**HPCAL4 Hippocalcin-like protein 4, Macaca mulatta [G7MG96]**

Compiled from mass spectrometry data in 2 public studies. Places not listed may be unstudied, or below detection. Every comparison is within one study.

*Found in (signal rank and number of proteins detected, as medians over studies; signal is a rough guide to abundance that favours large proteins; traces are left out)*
- frontal pole; #150 of 6000 (1 study)
- superior temporal gyrus; #160 of 6000 (1 study)
- supramarginal gyrus; #260 of 6200 (1 study)
- hippocampus; #370 of 5800 (1 study)
- hypothalamus; #470 of 6100 (1 study)
- dorsolateral prefrontal cortex; #430 of 1100 (1 study)
- entorhinal cortex; #470 of 1300 (1 study)
- pituitary gland; #4600 of 7200 (1 study)